Bacteroides thetaiotaomicron BT_3753 (Endo-beta-N-acetylglucosaminidase F2 (Mannosyl-glycoprotein endo-beta-N-acetyl-glucosaminidase F2))

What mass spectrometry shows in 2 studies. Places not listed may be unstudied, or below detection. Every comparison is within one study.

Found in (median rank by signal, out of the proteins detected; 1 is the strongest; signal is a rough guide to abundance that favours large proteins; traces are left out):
- cultured cells	no. 1500 of 2200 (1 study)

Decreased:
- outer membrane vesicles from cultures of Bacteroides thetaiotaomicron VPI-5482; glucose-6-phosphate dehydrogenase (BT1221) deletion vs wild type: 6.2-fold (n=5)
- whole cells of Bacteroides thetaiotaomicron VPI-5482; rokA (glucokinase) deletion vs wild type: 1.8-fold (n=5)